## Homo sapiens KIAA0430, Meiosis arrest female protein 1

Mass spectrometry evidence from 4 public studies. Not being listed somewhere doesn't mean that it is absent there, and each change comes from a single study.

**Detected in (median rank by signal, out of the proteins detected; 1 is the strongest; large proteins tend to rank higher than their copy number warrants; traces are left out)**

giant cell tumor of bone cells — rank 4200 of 7000 (1 study)
bone marrow mesenchymal stem cells — rank 4500 of 7100 (1 study)
osteosarcoma cells — rank 4700 of 7100 (1 study)
osteoblasts — rank 4800 of 7100 (1 study)

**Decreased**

day 7 of differentiation vs day 0 iPSCs, in human Ff-I01 iPSCs differentiated into hepatocyte-like cells in 2D culture: 2-fold (n=3)

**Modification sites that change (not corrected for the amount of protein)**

S926 phosphorylation (G8JLP4): 8 days vs 0 min of differentiation, in human pluripotent stem cells differentiating into cerebral organoids: 1.5-fold higher (n=4)
S928 phosphorylation (G8JLP4): lapatinib (24 h) vs DMSO, in human OE19 oesophageal adenocarcinoma cells: 2.6-fold higher (n=3)
S928 phosphorylation (G8JLP4): 8 days vs 0 min of differentiation, in human pluripotent stem cells differentiating into cerebral organoids: 1.4-fold higher (n=4)